Title: 3alpha,7alpha,12alpha-Trihydroxycholestanoic acid

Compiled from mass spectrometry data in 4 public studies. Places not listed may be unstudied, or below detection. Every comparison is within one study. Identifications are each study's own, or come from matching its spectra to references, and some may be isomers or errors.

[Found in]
duodenum (Homo sapiens with microbial community) [1 study]
jejunum (Homo sapiens with microbial community) [1 study]
feces (Homo sapiens) [1 study]
liver (Mus musculus) [1 study]
gut contents (Mus musculus) [1 study]